# TGGT1_226860 – SAG-related sequence SRS67, Toxoplasma gondii

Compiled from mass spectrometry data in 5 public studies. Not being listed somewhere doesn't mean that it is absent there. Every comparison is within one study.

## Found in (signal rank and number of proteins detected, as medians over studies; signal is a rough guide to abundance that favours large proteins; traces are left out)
• tachyzoites [rank 930 of 4400 (3 studies, 640 to 1700)]
• cultured cells [rank 1000 of 2600 (1 study)]

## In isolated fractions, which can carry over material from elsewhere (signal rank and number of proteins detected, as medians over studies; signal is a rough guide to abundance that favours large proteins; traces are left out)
• tachyzoites, secreted proteins [rank 170 of 610 (1 study)]